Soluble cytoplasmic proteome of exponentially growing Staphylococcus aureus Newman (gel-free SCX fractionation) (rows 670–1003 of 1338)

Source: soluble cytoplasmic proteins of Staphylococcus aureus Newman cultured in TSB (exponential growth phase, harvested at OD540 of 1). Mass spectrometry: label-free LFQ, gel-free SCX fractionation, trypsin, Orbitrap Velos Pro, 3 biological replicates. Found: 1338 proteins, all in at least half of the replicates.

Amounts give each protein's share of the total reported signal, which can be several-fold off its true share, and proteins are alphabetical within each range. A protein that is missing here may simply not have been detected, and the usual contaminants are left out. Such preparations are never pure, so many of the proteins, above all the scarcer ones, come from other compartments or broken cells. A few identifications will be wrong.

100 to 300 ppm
gi|151220351 (type-I restriction-modification system restriction endonuclease subunit); gi|151220577 (hypothetical protein NWMN_0365); gi|151220585 (nitroreductase family protein); gi|151220637 (cystathionine gamma-synthase); gi|151220715 (hypothetical protein NWMN_0503); gi|151220734 (hypothetical protein NWMN_0522); gi|151220737 (Ser-Asp rich fibrinogen/bone sialoprotein-binding protein SdrE); gi|151220739 (glycosyl transferase, group 1 family protein); gi|151220765 (mevalonate kinase); gi|151220766 (mevalonate diphosphate decarboxylase); gi|151220838 (hypothetical protein NWMN_0626); gi|151220861 (hypothetical protein NWMN_0649); gi|151220887 (DNA-binding response regulator SaeR); gi|151220888 (hypothetical protein NWMN_0676); gi|151220909 (7-cyano-7-deazaguanine reductase); gi|151220938 (excinuclease ABC subunit B); gi|151220968 (clumping factor A); gi|151221038 (NADH-dependent flavin oxidoreductase).
gi|151221086 (hypothetical protein NWMN_0874); gi|151221087 (hypothetical protein NWMN_0875); gi|151221089 (inorganic polyphosphate/ATP-NAD kinase); gi|151221131 (aminotransferase, class I); gi|151221183 (manganese transport protein MntH); gi|151221185 (inositol-1-monophosphatase family protein); gi|151221196 (hypothetical protein NWMN_0984); gi|151221202 (hypothetical protein NWMN_0990); gi|151221274 (succinate dehydrogenase iron-sulfur subunit); gi|151221284 (hypothetical protein NWMN_1072); gi|151221427 (hypothetical protein NWMN_1215); gi|151221543 (acetyltransferase, GNAT family protein); gi|151221587 (3-phosphoshikimate 1-carboxyvinyltransferase); gi|151221662 (hypothetical protein NWMN_1450); gi|151221685 (hypothetical protein NWMN_1473); gi|151221711 (GTP-binding protein YqeH); gi|151221789 (primosomal protein DnaI); gi|151221792 (glyceraldehyde 3-phosphate dehydrogenase 2).
gi|151221815 (alanine dehydrogenase); gi|151221891 (hypothetical protein NWMN_1679); gi|151221934 (hypothetical protein NWMN_1722); gi|151222057 (hypothetical protein NWMN_1845); gi|151222134 (phage exonuclease); gi|151222139 (leukocidin/hemolysin toxin subunit F); gi|151222168 (putative DNA-binding/iron metalloprotein/AP endonuclease); gi|151222398 (acyl-CoA dehydrogenase-related protein); gi|151222433 (haloacid dehalogenase-like hydrolase); gi|151222438 (hypothetical protein NWMN_2226); gi|151222600 (phosphoglucomutase/phosphomannomutase family protein); gi|151222799 (hypothetical protein NWMN_2587).

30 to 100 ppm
gi|151220218 (hypothetical protein NWMN_0006); gi|151220219 (histidine ammonia-lyase); gi|151220236 (hypothetical protein NWMN_0024); gi|151220247 (LysR family regulatory protein); gi|151220259 (hypothetical protein NWMN_0047); gi|151220261 (hypothetical protein NWMN_0049); gi|151220271 (siderophore compound ABC transporter binding protein); gi|151220307 (capsular polysaccharide synthesis enzyme CapA); gi|151220323 (heme-degrading monooxygenase IsdI); gi|151220331 (hypothetical protein NWMN_0119); gi|151220335 (hypothetical protein NWMN_0123).
gi|151220345 (glucose-specific PTS transporter protein IIABC component); gi|151220390 (hypothetical protein NWMN_0178); gi|151220405 (cell wall biosynthesis protein ScdA); gi|151220441 (hypothetical protein NWMN_0229); gi|151220461 (5-nucleotidase, lipoprotein e(P4) family protein); gi|151220506 (phage major head protein); gi|151220526 (hypothetical protein NWMN_0314); gi|151220529 (hypothetical protein NWMN_0317); gi|151220543 (luciferase-like monooxygenase); gi|151220544 (NADH-dependent FMN reductase); gi|151220555 (ABC transporter ATP-binding protein).
gi|151220560 (5-methyltetrahydropteroyltriglutamate--homocysteine S-methyltransferase); gi|151220566 (hypothetical protein NWMN_0354); gi|151220579 (phosphoglycerate mutase family protein); gi|151220581 (hypothetical protein NWMN_0369); gi|151220586 (sodium:dicarboxylate symporter family protein); gi|151220632 (hypothetical protein NWMN_0420); gi|151220636 (cysteine synthase); gi|151220640 (ABC transporter substrate-binding protein); gi|151220643 (MutT domain-containing protein); gi|151220648 (glutamate synthase, large subunit); gi|151220659 (hypothetical protein NWMN_0447).
gi|151220661 (hypothetical protein NWMN_0449); gi|151220666 (TatD related DNase); gi|151220668 (dimethyladenosine transferase); gi|151220677 (peptidyl-tRNA hydrolase); gi|151220680 (hypothetical protein NWMN_0468); gi|151220689 (dihydroneopterin aldolase); gi|151220698 (ATP:guanido phosphotransferase); gi|151220700 (DNA repair protein RadA); gi|151220703 (serine acetyltransferase); gi|151220707 (hypothetical protein NWMN_0495); gi|151220723 (hypothetical protein NWMN_0511).
gi|151220731 (deoxynucleoside kinase); gi|151220742 (hypothetical protein NWMN_0530); gi|151220756 (uracil-DNA glycosylase); gi|151220759 (hypothetical protein NWMN_0547); gi|151220786 (acetyltransferase, GNAT family protein); gi|151220787 (hypothetical protein NWMN_0575); gi|151220788 (hypothetical protein NWMN_0576); gi|151220797 (hypothetical protein NWMN_0585); gi|151220816 (iron dependent repressor); gi|151220819 (teichoic acids export protein ATP-binding subunit); gi|151220823 (glycerol-3-phosphate cytidylyltransferase).
gi|151220828 (ferrichrome transport ATP-binding protein fhuA); gi|151220831 (dihydroxyacetone kinase subunit DhaK); gi|151220840 (DNA-binding response regulator); gi|151220849 (hypothetical protein NWMN_0637); gi|151220852 (hypothetical protein NWMN_0640); gi|151220853 (hypothetical protein NWMN_0641); gi|151220868 (cobalamin synthesis protein, P47K family protein); gi|151220880 (fructose 1-phosphate kinase); gi|151220881 (fructose specific permease); gi|151220882 (N-acetylglucosamine-6-phosphate deacetylase); gi|151220893 (hypothetical protein NWMN_0681).
gi|151220894 (para-aminobenzoate synthase component II); gi|151220900 (ABC transporter ATP-binding protein); gi|151220902 (osmoprotectant ABC transporter ATP-binding protein); gi|151220903 (ABC transporter permease); gi|151220904 (histidinol-phosphate aminotransferase); gi|151220907 (hypothetical protein NWMN_0695); gi|151220917 (ferrichrome ABC transporter lipoprotein); gi|151220945 (hypothetical protein NWMN_0733); gi|151220946 (hypothetical protein NWMN_0734); gi|151220947 (hypothetical protein NWMN_0735); gi|151220952 (glycolytic operon regulator).
gi|151220975 (hypothetical protein NWMN_0763); gi|151220982 (hypothetical protein NWMN_0770); gi|151220989 (hypothetical protein NWMN_0777); gi|151220991 (hypothetical protein NWMN_0779); gi|151220994 (ABC transporter substrate-binding protein); gi|151221004 (hypothetical protein NWMN_0792); gi|151221018 (D-alanine-activating DltD protein); gi|151221020 (hypothetical protein NWMN_0808); gi|151221037 (hypothetical protein NWMN_0825); gi|151221049 (exonuclease RexB); gi|151221062 (hypothetical protein NWMN_0850).
gi|151221080 (adaptor protein); gi|151221088 (GTP pyrophosphokinase); gi|151221104 (serine protease HtrA); gi|151221109 (lipoate-protein ligase A); gi|151221122 (hypothetical protein NWMN_0910); gi|151221141 (quinol oxidase polypeptide I QoxB); gi|151221166 (hypothetical protein NWMN_0954); gi|151221170 (hypothetical protein NWMN_0958); gi|151221175 (hypothetical protein NWMN_0963); gi|151221177 (spermidine/putrescine ABC transporter ATP-binding protein); gi|151221181 (hypothetical protein NWMN_0969).
gi|151221189 (hypothetical protein NWMN_0977); gi|151221199 (hypothetical protein NWMN_0987); gi|151221203 (50S ribosomal protein L32); gi|151221265 (hypothetical protein NWMN_1053); gi|151221268 (recombination and DNA strand exchange inhibitor protein); gi|151221276 (nucleoside-triphosphatase); gi|151221278 (hypothetical protein NWMN_1066); gi|151221281 (hypothetical protein NWMN_1069); gi|151221300 (cell division protein MraZ); gi|151221303 (penicillin-binding protein 1); gi|151221306 (cell division protein FtsQ).
gi|151221309 (hypothetical protein NWMN_1097); gi|151221330 (hypothetical protein NWMN_1118); gi|151221334 (primosomal protein N); gi|151221341 (hypothetical protein NWMN_1129); gi|151221342 (serine/threonine-protein kinase); gi|151221349 (ATP-dependent DNA helicase RecG); gi|151221355 (ribonuclease III); gi|151221358 (putative DNA-binding protein); gi|151221361 (16S rRNA-processing protein RimM); gi|151221382 (undecaprenyl pyrophosphate synthase); gi|151221384 (hypothetical protein NWMN_1172).
gi|151221387 (hypothetical protein NWMN_1175); gi|151221389 (ribosomal protein L7Ae); gi|151221397 (DNA translocase FtsK/SpoIIIE family protein); gi|151221398 (transcriptional regulator, GntR family protein); gi|151221414 (hypothetical protein NWMN_1202); gi|151221417 (DNA mismatch repair protein); gi|151221418 (glycerol uptake operon antiterminator regulatory protein); gi|151221428 (glutamine synthetase repressor); gi|151221449 (hypothetical protein NWMN_1237); gi|151221456 (hypothetical protein NWMN_1244); gi|151221463 (LexA repressor).
gi|151221469 (exonuclease SbcD); gi|151221470 (exonuclease SbcC); gi|151221473 (glycine betaine transporter 1); gi|151221486 (peptide methionine sulfoxide reductase regulator); gi|151221518 (dihydrodipicolinate synthase); gi|151221521 (hippurate hydrolase); gi|151221535 (hypothetical protein NWMN_1323); gi|151221537 (dihydrolipoamide succinyltransferase); gi|151221540 (two-component response regulator); gi|151221544 (carboxyl-terminal protease); gi|151221552 (hypothetical protein NWMN_1340).
gi|151221555 (hypothetical protein NWMN_1343); gi|151221560 (threonine dehydratase); gi|151221561 (alanine dehydrogenase); gi|151221578 (DnaQ family exonuclease); gi|151221581 (glycosyl transferase, group 1 family protein); gi|151221582 (hypothetical protein NWMN_1370); gi|151221583 (hypothetical protein NWMN_1371); gi|151221591 (heptaprenyl diphosphate synthase component II); gi|151221592 (ubiquinone/menaquinone biosynthesis methyltransferase); gi|151221593 (hypothetical protein NWMN_1381); gi|151221599 (L-asparaginase).
gi|151221614 (hypothetical protein NWMN_1402); gi|151221615 (hypothetical protein NWMN_1403); gi|151221619 (ADP-ribose pyrophosphatase); gi|151221623 (hypothetical protein NWMN_1411); gi|151221639 (geranyltranstransferase); gi|151221642 (hypothetical protein NWMN_1430); gi|151221647 (hypothetical protein NWMN_1435); gi|151221650 (hypothetical protein NWMN_1438); gi|151221667 (penicillin-binding protein 3); gi|151221669 (zinc-specific metalloregulatory protein); gi|151221675 (hypothetical protein NWMN_1463).
gi|151221677 (DNA primase); gi|151221683 (cytidine deaminase); gi|151221689 (hypothetical protein NWMN_1477); gi|151221692 (16S ribosomal RNA methyltransferase RsmE); gi|151221693 (ribosomal protein L11 methyltransferase); gi|151221707 (hypothetical protein NWMN_1495); gi|151221720 (acetyl-CoA carboxylase, biotin carboxyl carrier protein); gi|151221726 (peptidase U32 family protein); gi|151221727 (O-methyltransferase family protein); gi|151221729 (Holliday junction resolvase-like protein); gi|151221732 (helicase RecD/TraA family protein).
gi|151221733 (hypothetical protein NWMN_1521); gi|151221737 (luciferase family protein); gi|151221738 (hypothetical protein NWMN_1526); gi|151221750 (single-stranded-DNA-specific exonuclease RecJ); gi|151221756 (Holliday junction DNA helicase RuvA); gi|151221763 (rod shape-determining protein MreC); gi|151221771 (DNA-3-methyladenine glycosidase); gi|151221779 (ribosome biogenesis GTP-binding protein YsxC); gi|151221791 (transcriptional regulator NrdR); gi|151221794 (formamidopyrimidine-DNA glycosylase); gi|151221798 (alkaline phosphatase synthesis transcriptional regulatory protein).
gi|151221806 (acetyl-CoA carboxylase carboxyltransferase subunit alpha); gi|151221810 (hypothetical protein NWMN_1598); gi|151221811 (CBS domain-containing protein); gi|151221848 (hypothetical protein NWMN_1636); gi|151221851 (hypothetical protein NWMN_1639); gi|151221869 (hypothetical protein NWMN_1657); gi|151221872 (riboflavin biosynthesis protein); gi|151221874 (riboflavin biosynthesis protein RibD); gi|151221875 (hypothetical protein NWMN_1663); gi|151221879 (mannosyl-glycoprotein endo-beta-N-acetylglucosamidase); gi|151221911 (type I restriction modification system, site specificity determination subunit).
gi|151221935 (protoporphyrinogen oxidase); gi|151221959 (SpoU rRNA methylase family protein); gi|151221965 (transcriptional regulator Fur family protein); gi|151221966 (D-isomer specific 2-hydroxyacid dehydrogenase family protein); gi|151221976 (hypothetical protein NWMN_1764); gi|151221977 (recombination regulator RecX); gi|151221995 (phage major tail protein); gi|151222001 (phage head protein); gi|151222027 (hypothetical protein NWMN_1815); gi|151222028 (hypothetical protein NWMN_1816); gi|151222033 (ribonuclease BN).
gi|151222047 (RNA methyltransferase TrmA family protein); gi|151222053 (CamS sex pheromone cAM373 precursor); gi|151222064 (nitric oxide synthase oxygenase); gi|151222135 (hypothetical protein NWMN_1923); gi|151222153 (hypothetical protein NWMN_1941); gi|151222154 (hydrolase); gi|151222159 (hypothetical protein NWMN_1947); gi|151222171 (hypothetical protein NWMN_1959); gi|151222206 (membrane protein oxaA precursor); gi|151222209 (phosphomethylpyrimidine kinase); gi|151222211 (hypothetical protein NWMN_1999).
gi|151222214 (hypothetical protein NWMN_2002); gi|151222227 (UDP-GlcNAc 2-epimerase); gi|151222246 (pantothenate kinase); gi|151222248 (hypothetical protein NWMN_2036); gi|151222253 (deoxyribose-phosphate aldolase); gi|151222259 (mannose-6-phosphate isomerase, class I); gi|151222265 (SAP domain-containing protein); gi|151222275 (hypothetical protein NWMN_2063); gi|151222277 (arginase); gi|151222290 (ferrichrome ABC transporter lipoprotein); gi|151222292 (hypothetical protein NWMN_2080).
gi|151222294 (hypothetical protein NWMN_2082); gi|151222302 (hypothetical protein NWMN_2090); gi|151222316 (aldo/keto reductase family protein); gi|151222320 (HAD family hydrolase); gi|151222322 (alpha-acetolactate decarboxylase); gi|151222374 (acriflavin resistance protein); gi|151222376 (hypothetical protein NWMN_2164); gi|151222379 (hypothetical protein NWMN_2167); gi|151222383 (molybdopterin synthase large subunit); gi|151222386 (molybdenum cofactor biosynthesis protein MoaC); gi|151222391 (molybdenum ABC transporter periplasmic molybdate-binding protein).
gi|151222395 (inosine-uridine preferring nucleoside hydrolase family protein); gi|151222405 (urease accessory protein UreG); gi|151222418 (hypothetical protein NWMN_2206); gi|151222425 (DeoR family regulatory protein); gi|151222429 (phosphosugar-binding transcriptional regulator RpiR family protein); gi|151222435 (hypothetical protein NWMN_2223); gi|151222448 (hypothetical protein NWMN_2236); gi|151222449 (ribose-5-phosphate isomerase A); gi|151222451 (aldose 1-epimerase precursor); gi|151222462 (hypothetical protein NWMN_2250); gi|151222466 (hypothetical protein NWMN_2254).
gi|151222479 (malate:quinone oxidoreductase); gi|151222495 (hypothetical protein NWMN_2283); gi|151222497 (hypothetical protein NWMN_2285); gi|151222498 (MarR family regulatory protein); gi|151222518 (Zn-binding lipoprotein adcA-like protein); gi|151222544 (hypothetical protein NWMN_2332); gi|151222565 (ABC transporter ATP-binding protein); gi|151222566 (glutamyl-aminopeptidase); gi|151222567 (prevent-host-death protein); gi|151222607 (UTP-glucose-1-phosphate uridyltransferase); gi|151222617 (hypothetical protein NWMN_2405).
gi|151222624 (ABC transporter ATP-binding protein); gi|151222626 (fructose-1,6-bisphosphatase); gi|151222632 (bleomycin resistance protein); gi|151222657 (hydroxymethylglutaryl-CoA reductase, degradative); gi|151222667 (galactoside O-acetyltransferase); gi|151222671 (D-lactate dehydrogenase); gi|151222673 (squalene synthase); gi|151222687 (hypothetical protein NWMN_2475); gi|151222699 (hypothetical protein NWMN_2487); gi|151222700 (dihydroorotate dehydrogenase 2); gi|151222702 (hypothetical protein NWMN_2490).
gi|151222706 (aspartate alpha-decarboxylase); gi|151222724 (metallo-beta-lactamase superfamily protein); gi|151222730 (sulfite reductase flavoprotein); gi|151222739 (hypothetical protein NWMN_2527); gi|151222740 (tributyrin esterase); gi|151222754 (hypothetical protein NWMN_2542); gi|151222755 (N-acetylmuramoyl-L-alanine amidase); gi|151222776 (biofilm synthesis ica operon transcriptional regulator); gi|151222803 (hypothetical protein NWMN_2591); gi|151222821 (chromosome partioning ParB family protein); gi|151222824 (tRNA modification GTPase TrmE).